Title: NOP2/Sun RNA methyltransferase 2 (NSUN2) in Sus scrofa

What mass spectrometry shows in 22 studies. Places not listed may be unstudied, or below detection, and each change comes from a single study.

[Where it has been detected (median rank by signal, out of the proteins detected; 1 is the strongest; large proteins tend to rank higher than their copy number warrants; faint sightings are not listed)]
IPEC-J2 cells (Sus scrofa with Salmonella enterica)	no. 380 of 2100 (1 study)
pancreatic ductal organoids	no. 860 of 8300 (1 study)
granulosa cells	no. 590 of 3700 (2 studies, 360 to 810)
IPEC-J2 cells	no. 440 of 2000 (1 study)
endometrium	no. 830 of 5100 (1 study)
peripheral blood mononuclear cells	no. 670 of 2800 (1 study)
stomach fundus	no. 630 of 2400 (1 study)
anterior pituitary cells	no. 1100 of 6400 (1 study)
ileum	no. 1000 of 3300 (1 study)
airway leukocytes	no. 910 of 2400 (1 study)
pancreas	no. 1500 of 6500 (2 studies, 1400 to 1700)
duodenum	no. 1300 of 3500 (1 study)
distal colon	no. 1300 of 3200 (1 study)
left ventricle	no. 1600 of 5000 (1 study)
lung	no. 1600 of 4600 (1 study)
breast	no. 1100 of 2200 (1 study)
right atrium	no. 1800 of 5200 (1 study)
right ventricle	no. 1800 of 5000 (1 study)
left atrium	no. 1900 of 5200 (1 study)
jejunum	no. 1500 of 3500 (1 study)
liver	no. 2000 of 5600 (1 study)
lung	no. 1800 of 4200 (2 studies, 1400 to 2100)
stomach pylorus	no. 1500 of 3000 (1 study)
proximal colon	no. 1600 of 3500 (1 study)
lung lower lobe	no. 1600 of 3200 (1 study)
cecum	no. 1700 of 3500 (1 study)
lung upper lobe	no. 1600 of 2900 (1 study)
longissimus dorsi muscle	no. 2300 of 5100 (1 study)
kidney	no. 2000 of 3300 (1 study)
heart left ventricle	no. 2400 of 3500 (1 study)
caudate nucleus	no. 3100 of 5100 (1 study)
cerebral cortex	no. 3100 of 4600 (1 study)

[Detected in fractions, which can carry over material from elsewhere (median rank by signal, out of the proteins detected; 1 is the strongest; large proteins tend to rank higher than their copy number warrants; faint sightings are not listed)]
breast, decellularized extracellular matrix	no. 330 of 1300 (1 study)

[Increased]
Duchenne muscular dystrophy model (DMD exon 52 deletion) vs wild type — skeletal muscle (tibialis cranialis) of 3.5-month-old pigs — 1.5x (n=3)

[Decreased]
6 months vs 0 months old, large-body Lijiang pigs — longissimus dorsi muscle of large-body Lijiang pigs — 1.6x (n=3)
6 months vs 0 months old, small-body Lijiang pigs — longissimus dorsi muscle of small-body Lijiang pigs — 1.8x (n=3)